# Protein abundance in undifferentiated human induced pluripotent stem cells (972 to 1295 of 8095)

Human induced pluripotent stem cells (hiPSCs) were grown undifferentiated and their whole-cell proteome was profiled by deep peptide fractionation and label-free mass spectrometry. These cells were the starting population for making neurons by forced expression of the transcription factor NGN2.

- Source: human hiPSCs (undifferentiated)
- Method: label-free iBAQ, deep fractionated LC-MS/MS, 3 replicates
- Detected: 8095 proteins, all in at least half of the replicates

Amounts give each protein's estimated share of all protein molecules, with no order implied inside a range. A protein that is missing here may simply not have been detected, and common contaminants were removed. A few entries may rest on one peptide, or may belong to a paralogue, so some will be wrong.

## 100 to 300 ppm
- Alpha-aminoadipic semialdehyde synthase, mitochondrial (AASS)
- ATP-binding cassette sub-family F member 1 (ABCF1)
- Mitochondrial inner membrane m-AAA protease component AFG3L2 (AFG3L2)
- Alkyldihydroxyacetonephosphate synthase, peroxisomal (AGPS)
- Activator of 90 kDa heat shock protein ATPase homolog 1 (AHSA1)
- Apoptosis-inducing factor 1, mitochondrial (AIFM1)
- Aldehyde dehydrogenase, mitochondrial (ALDH2)
- Ankyrin repeat domain-containing protein 17 (ANKRD17)
- Annexin A7 (ANXA7)
- AP-3 complex subunit beta-1 (AP3B1)
- RNA helicase aquarius (AQR)
- ADP-ribosylation factor 4 (ARF4)
- Brefeldin A-inhibited guanine nucleotide-exchange protein 1 (ARFGEF1)
- Rho GTPase-activating protein 1 (ARHGAP1)
- AT-rich interactive domain-containing protein 3B (ARID3B)
- ADP-ribosylation factor-like protein 6-interacting protein 1 (ARL6IP1)
- Actin-related protein 2/3 complex subunit 1B (ARPC1B)
- Actin-related protein 2/3 complex subunit 3 (ARPC3)
- Activating signal cointegrator 1 complex subunit 3 (ASCC3)
- Probable bifunctional dTTP/UTP pyrophosphatase/methyltransferase protein (ASMTL)
- Sodium/potassium-transporting ATPase subunit beta-3 (ATP1B3)
- V-type proton ATPase subunit B, brain isoform (ATP6V1B2)
- Large proline-rich protein BAG6 (BAG6)
- Tyrosine-protein kinase BAZ1B (BAZ1B)
- Pre-mRNA-splicing factor SPF27 (BCAS2)
- Bcl-2-associated transcription factor 1 (BCLAF1)
- Chromobox protein homolog 1 (CBX1)
- PAT complex subunit CCDC47 (CCDC47)
- CD2-associated protein (CD2AP)
- Protein CDV3 homolog (CDV3)
- Centromere protein V (CENPV)
- Cingulin (CGN)
- MICOS complex subunit MIC19 (CHCHD3)
- Clathrin interactor 1 (CLINT1)
- CAP-Gly domain-containing linker protein 1 (CLIP1)
- Coatomer subunit epsilon (COPE)
- Coatomer subunit gamma-1 (COPG1)
- COP9 signalosome complex subunit 2 (COPS2)
- COP9 signalosome complex subunit 6 (COPS6)
- Coronin-1B (CORO1B)
- Cytochrome c oxidase subunit 5B, mitochondrial (COX5B)
- Copine-3 (CPNE3)
- Cleavage and polyadenylation specificity factor subunit 1 (CPSF1)
- Crk-like protein (CRKL)
- Cullin-3 (CUL3)
- Lanosterol 14-alpha demethylase (CYP51A1)
- Dolichyl-diphosphooligosaccharide--protein glycosyltransferase subunit DAD1 (DAD1)
- DAZ-associated protein 1 (DAZAP1)
- Acyl-CoA-binding protein (DBI)
- Dynactin subunit 2 (DCTN2)
- D-dopachrome decarboxylase (DDT)
- DNA fragmentation factor subunit alpha (DFFA)
- Dihydrofolate reductase (DHFR)
- Exosome complex exonuclease RRP44 (DIS3)
- H/ACA ribonucleoprotein complex subunit DKC1 (DKC1)
- Disks large-associated protein 5 (DLGAP5)
- DnaJ homolog subfamily B member 1 (DNAJB1)
- DNA (cytosine-5)-methyltransferase 3A (DNMT3A)
- Thymidylate kinase (DTYMK)
- Dynein light chain 1, cytoplasmic (DYNLL1)
- Dynein light chain 2, cytoplasmic (DYNLL2)
- Eukaryotic translation initiation factor 3 subunit J (EIF3J)
- Eukaryotic translation initiation factor 4E (EIF4E)
- Elongator complex protein 1 (ELP1)
- ER membrane protein complex subunit 1 (EMC1)
- Emerin (EMD)
- Erlin-2 (ERLIN2)
- Electron transfer flavoprotein subunit beta (ETFB)
- Exosome complex component 10 (EXOSC10)
- Protein FAM98B (FAM98B)
- Peptidyl-prolyl cis-trans isomerase FKBP1A (FKBP1A)
- Peptidyl-prolyl cis-trans isomerase FKBP5 (FKBP5)
- Peptidyl-prolyl cis-trans isomerase FKBP8 (FKBP8)
- Flotillin-1 (FLOT1)
- Formin-binding protein 1-like (FNBP1L)
- ATPase GET3 (GET3)
- Gamma-glutamylcyclotransferase (GGCT)
- GDP-mannose 4,6 dehydratase (GMDS)
- Growth factor receptor-bound protein 2 (GRB2)
- General transcription factor IIF subunit 2 (GTF2F2)
- General transcription factor 3C polypeptide 1 (GTF3C1)
- Trifunctional enzyme subunit beta, mitochondrial (HADHB)
- Histone deacetylase 2 (HDAC2)
- 3-hydroxyacyl-CoA dehydrogenase type-2 (HSD17B10)
- Very-long-chain 3-oxoacyl-CoA reductase (HSD17B12)
- Insulin-degrading enzyme (IDE)
- Ras GTPase-activating-like protein IQGAP2 (IQGAP2)
- IST1 homolog (IST1)
- Lysine-specific demethylase 3B (KDM3B)
- Importin subunit alpha-7 (KPNA6)
- DNA ligase 3 (LIG3)
- Protein ERGIC-53 (LMAN1)
- Prelamin-A/C (LMNA)
- Lysophosphatidylcholine acyltransferase 1 (LPCAT1)
- Dual specificity mitogen-activated protein kinase kinase 2 (MAP2K2)
- Mitogen-activated protein kinase 3 (MAPK3)
- Large ribosomal subunit protein bL12m (MRPL12)
- Metastasis-associated protein MTA1 (MTA1)
- Metastasis-associated protein MTA2 (MTA2)
- S-methyl-5'-thioadenosine phosphorylase (MTAP)
- Diphosphomevalonate decarboxylase (MVD)
- MYG1 exonuclease (MYG1)
- BOS complex subunit NOMO2 (NOMO2)
- Nardilysin (NRDC)
- Vesicle-fusing ATPase (NSF)
- NudC domain-containing protein 1 (NUDCD1)
- Diphosphoinositol polyphosphate phosphohydrolase 3-beta (NUDT11)
- ADP-sugar pyrophosphatase (NUDT5)
- FMR1-interacting protein NUFIP2 (NUFIP2)
- Nuclear pore complex protein Nup107 (NUP107)
- Nuclear pore complex protein Nup133 (NUP133)
- Nuclear pore complex protein Nup160 (NUP160)
- Nuclear pore complex protein Nup50 (NUP50)
- OCIA domain-containing protein 1 (OCIAD1)
- 2-oxoglutarate dehydrogenase complex component E1 (OGDH)
- UDP-N-acetylglucosamine--peptide N-acetylglucosaminyltransferase 110 kDa subunit (OGT)
- Dynamin-like GTPase OPA1, mitochondrial (OPA1)
- Protein kinase C and casein kinase substrate in neurons protein 2 (PACSIN2)
- Bifunctional 3'-phosphoadenosine 5'-phosphosulfate synthase 1 (PAPSS1)
- Protocadherin-1 (PCDH1)
- Programmed cell death protein 5 (PDCD5)
- PDZ and LIM domain protein 1 (PDLIM1)
- Xaa-Pro dipeptidase (PEPD)
- Prefoldin subunit 2 (PFDN2)
- Profilin-2 (PFN2)
- 6-phosphogluconolactonase (PGLS)
- Phosphoacetylglucosamine mutase (PGM3)
- PHD finger protein 6 (PHF6)
- 1-phosphatidylinositol 4,5-bisphosphate phosphodiesterase beta-3 (PLCB3)
- 1-phosphatidylinositol 4,5-bisphosphate phosphodiesterase gamma-1 (PLCG1)
- Purine nucleoside phosphorylase (PNP)
- Polyribonucleotide nucleotidyltransferase 1, mitochondrial (PNPT1)
- Peptidyl-prolyl cis-trans isomerase D (PPID)
- Serine/threonine-protein phosphatase 2A 55 kDa regulatory subunit B alpha isoform (PPP2R2A)
- Protein phosphatase 3 catalytic subunit alpha (PPP3CA)
- Prolyl endopeptidase (PREP)
- U4/U6 small nuclear ribonucleoprotein Prp3 (PRPF3)
- U4/U6 small nuclear ribonucleoprotein Prp4 (PRPF4)
- Ribose-phosphate pyrophosphokinase 1 (PRPS1)
- Proteasome subunit beta type-7 (PSMB7)
- 26S proteasome non-ATPase regulatory subunit 5 (PSMD5)
- 26S proteasome non-ATPase regulatory subunit 7 (PSMD7)
- Proteasome activator complex subunit 1 (PSME1)
- Proteasome activator complex subunit 2 (PSME2)
- Phosphoserine phosphatase (PSPH)
- Prothymosin alpha (PTMA)
- Dihydropteridine reductase (QDPR)
- Ras-related protein Rab-14 (RAB14)
- Ras-related protein Rap-1b (RAP1B)
- ATP-dependent DNA helicase Q1 (RECQL)
- Replication factor C subunit 4 (RFC4)
- Rho-related GTP-binding protein RhoG (RHOG)
- Telomere-associated protein RIF1 (RIF1)
- Large ribosomal subunit protein eL42 (RPL36A)
- Protein SEC13 homolog (SEC13)
- Protein transport protein Sec61 subunit alpha isoform 1 (SEC61A1)
- Translocation protein SEC63 homolog (SEC63)
- Selenoprotein H (SELENOH)
- ADP/ATP translocase 2 (SLC25A5)
- SWI/SNF-related matrix-associated actin-dependent regulator of chromatin subfamily D member 1 (SMARCD1)
- Structural maintenance of chromosomes flexible hinge domain-containing protein 1 (SMCHD1)
- SNW domain-containing protein 1 (SNW1)
- Sorting nexin-3 (SNX3)
- Signal recognition particle subunit SRP68 (SRP68)
- Serine/arginine-rich splicing factor 5 (SRSF5)
- Dolichyl-diphosphooligosaccharide--protein glycosyltransferase subunit STT3A (STT3A)
- Transducin beta-like protein 3 (TBL3)
- Thimet oligopeptidase (THOP1)
- Mitochondrial import inner membrane translocase subunit TIM44 (TIMM44)
- Transportin-3 (TNPO3)
- Targeting protein for Xklp2 (TPX2)
- Thyroid receptor-interacting protein 6 (TRIP6)
- Pre-rRNA-processing protein TSR1 homolog (TSR1)
- Alpha-taxilin (TXLNA)
- Splicing factor U2AF 35 kDa subunit (U2AF1)
- U2 snRNP-associated SURP motif-containing protein (U2SURP)
- NEDD8-activating enzyme E1 catalytic subunit (UBA3)
- SUMO-conjugating enzyme UBC9 (UBE2I)
- E3 ubiquitin-protein ligase UBR5 (UBR5)
- Protein unc-45 homolog A (UNC45A)
- Cytochrome b-c1 complex subunit Rieske, mitochondrial (UQCRFS1)
- Vesicle-associated membrane protein-associated protein A (VAPA)
- Vesicle-associated membrane protein-associated protein B/C (VAPB)
- Vasodilator-stimulated phosphoprotein (VASP)
- Non-selective voltage-gated ion channel VDAC3 (VDAC3)
- WD repeat-containing protein 18 (WDR18)
- YLP motif-containing protein 1 (YLPM1)
- Zinc finger CCCH-type antiviral protein 1 (ZC3HAV1)
- Zinc finger RNA-binding protein (ZFR)
- Zinc finger MYM-type protein 2 (ZMYM2)
- Zinc finger protein 638 (ZNF638)

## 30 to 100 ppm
- Acetoacetyl-CoA synthetase (AACS)
- Medium-chain specific acyl-CoA dehydrogenase, mitochondrial (ACADM)
- Alpha-actinin-2 (ACTN2)
- Agrin (AGRN)
- Aminoacyl tRNA synthase complex-interacting multifunctional protein 2 (AIMP2)
- Anillin (ANLN)
- Annexin A11 (ANXA11)
- AP-1 complex subunit beta-1 (AP1B1)
- Rho guanine nucleotide exchange factor 2 (ARHGEF2)
- Actin-related protein 2/3 complex subunit 1A (ARPC1A)
- ATP synthase F(1) complex subunit delta, mitochondrial (ATP5F1D)
- ATP synthase F(0) complex subunit g, mitochondrial (ATP5MG)
- ATP synthase F(0) complex subunit k, mitochondrial (ATP5MK)
- Bridge-like lipid transfer protein family member 1 (BLTP1)
- Transcription factor BTF3 homolog 4 (BTF3L4)
- Cyclin-dependent kinase 11B (CDK11B)
- CUGBP Elav-like family member 1 (CELF1)
- ATP-dependent clpX-like chaperone, mitochondrial (CLPX)
- 2',3'-cyclic-nucleotide 3'-phosphodiesterase (CNP)
- Casein kinase II subunit alpha' (CSNK2A2)
- Casein kinase II subunit beta (CSNK2B)
- Cleavage stimulation factor subunit 3 (CSTF3)
- C-terminal-binding protein 1 (CTBP1)
- Cytochrome c1, heme protein, mitochondrial (CYC1)
- Cytoplasmic FMR1-interacting protein 2 (CYFIP2)
- Putative hydrolase DDAH2 (DDAH2)
- Dihydrolipoyllysine-residue succinyltransferase component of 2-oxoglutarate dehydrogenase complex, mitochondrial (DLST)
- DnaJ homolog subfamily C member 2 (DNAJC2)
- Protein dpy-30 homolog (DPY30)
- Cytoplasmic dynein 1 intermediate chain 2 (DYNC1I2)
- Delta(3,5)-Delta(2,4)-dienoyl-CoA isomerase, mitochondrial (ECH1)
- Zinc phosphodiesterase ELAC protein 2 (ELAC2)
- Elongin-B (ELOB)
- Elongator complex protein 2 (ELP2)
- Receptor tyrosine-protein kinase erbB-2 (ERBB2)
- Enhancer of rudimentary homolog (ERH)
- Endoplasmic reticulum resident protein 44 (ERP44)
- Phenylalanine--tRNA ligase alpha subunit (FARSA)
- Fumarate hydratase, mitochondrial (FH)
- Ferritin heavy chain (FTH1)
- Transcriptional repressor p66-alpha (GATAD2A)
- Gap junction alpha-1 protein (GJA1)
- Glucosamine-6-phosphate deaminase 1 (GNPDA1)
- Golgin subfamily B member 1 (GOLGB1)
- Glycerol-3-phosphate dehydrogenase, mitochondrial (GPD2)
- Eukaryotic peptide chain release factor GTP-binding subunit ERF3A (GSPT1)
- GTP-binding protein 1 (GTPBP1)
- E3 ubiquitin-protein ligase HECTD1 (HECTD1)
- Huntingtin-interacting protein 1 (HIP1)
- Heterogeneous nuclear ribonucleoprotein L-like (HNRNPLL)
- Hypoxanthine-guanine phosphoribosyltransferase (HPRT1)
- Insulin-like growth factor 2 mRNA-binding protein 2 (IGF2BP2)
- Isovaleryl-CoA dehydrogenase, mitochondrial (IVD)
- Kinesin-like protein KIF2A (KIF2A)
- Kinesin-like protein KIF2C (KIF2C)
- Chromosome-associated kinesin KIF4A (KIF4A)
- Mitochondrial proton/calcium exchanger protein (LETM1)
- Leucine-rich repeat-containing protein 40 (LRRC40)
- Putative RNA-binding protein Luc7-like 2 (LUC7L2)
- Mitogen-activated protein kinase 1 (MAPK1)
- Mini-chromosome maintenance complex-binding protein (MCMBP)
- Methionine aminopeptidase 1 (METAP1)
- mRNA turnover protein 4 homolog (MRTO4)
- Cytochrome c oxidase subunit 2 (MT-CO2)
- N-alpha-acetyltransferase 10 (NAA10)
- Neuron navigator 1 (NAV1)
- Condensin complex subunit 3 (NCAPG)
- Nuclear cap-binding protein subunit 1 (NCBP1)
- Nck-associated protein 1 (NCKAP1)
- NACHT, LRR and PYD domains-containing protein 2 (NLRP2)
- Nucleolar protein 6 (NOL6)
- Nucleolar protein 58 (NOP58)
- Polyadenylate-binding protein-interacting protein 1 (PAIP1)
- Serine/threonine-protein kinase PAK 1 (PAK1)
- PRKC apoptosis WT1 regulator protein (PAWR)
- Protein polybromo-1 (PBRM1)
- Pericentriolar material 1 protein (PCM1)
- Pleiotropic regulator 1 (PLRG1)
- Phosphomannomutase 2 (PMM2)
- DNA-directed RNA polymerases I, II, and III subunit RPABC1 (POLR2E)
- POU domain, class 5, transcription factor 1 (POU5F1)
- Protein phosphatase 1B (PPM1B)
- Serine/threonine-protein phosphatase 2A 56 kDa regulatory subunit delta isoform (PPP2R5D)
- Protein PRRC2A (PRRC2A)
- Proteasome subunit beta type-3 (PSMB3)
- Receptor-type tyrosine-protein phosphatase zeta (PTPRZ1)
- Pumilio homolog 3 (PUM3)
- Pyrroline-5-carboxylate reductase 2 (PYCR2)
- Ras-related protein Rab-10 (RAB10)
- Rab3 GTPase-activating protein non-catalytic subunit (RAB3GAP2)
- Histone-binding protein RBBP7 (RBBP7)
- RNA-binding protein 10 (RBM10)
- RNA-binding protein 39 (RBM39)
- RNA-binding protein with multiple splicing (RBPMS)
- Retinol dehydrogenase 11 (RDH11)
- Large ribosomal subunit protein eL29 (RPL29)
- RRP12-like protein (RRP12)
- Ribosomal L1 domain-containing protein 1 (RSL1D1)
- Reticulon-3 (RTN3)
- Protein scribble homolog (SCRIB)
- Signal peptidase complex catalytic subunit SEC11A (SEC11A)
- Protein transport protein Sec23A (SEC23A)
- Protein transport protein Sec24D (SEC24D)
- Protein transport protein Sec61 subunit beta (SEC61B)
- Large neutral amino acids transporter small subunit 1 (SLC7A5)
- Sphingomyelin phosphodiesterase 4 (SMPD4)
- Sorbitol dehydrogenase (SORD)
- Serine palmitoyltransferase 1 (SPTLC1)
- Signal recognition particle subunit SRP54 (SRP54)
- Translocon-associated protein subunit delta (SSR4)
- Signal transducer and activator of transcription 3 (STAT3)
- Double-stranded RNA-binding protein Staufen homolog 2 (STAU2)
- Stomatin-like protein 2, mitochondrial (STOML2)
- Transcription elongation factor SPT6 (SUPT6H)
- Testis-expressed protein 10 (TEX10)
- Thy-1 membrane glycoprotein (THY1)
- Transmembrane 9 superfamily member 2 (TM9SF2)
- Transmembrane protein 33 (TMEM33)
- Tropomodulin-3 (TMOD3)
- Transcription intermediary factor 1-alpha (TRIM24)
- Tetratricopeptide repeat protein 28 (TTC28)
- Gamma-taxilin (TXLNG)
- Splicing factor U2AF 65 kDa subunit (U2AF2)
- Ubiquitin-like domain-containing CTD phosphatase 1 (UBLCP1)
- Ubiquilin-2 (UBQLN2)
- Ubiquitin carboxyl-terminal hydrolase isozyme L3 (UCHL3)
- U3 small nucleolar RNA-associated protein 14 homolog A (UTP14A)
- Small subunit processome component 20 homolog (UTP20)
- WW domain-binding protein 11 (WBP11)
- Xaa-Pro aminopeptidase 3 (XPNPEP3)
- Transcriptional coactivator YAP1 (YAP1)
- Zinc finger CCCH domain-containing protein 14 (ZC3H14)
- Zinc finger protein 462 (ZNF462)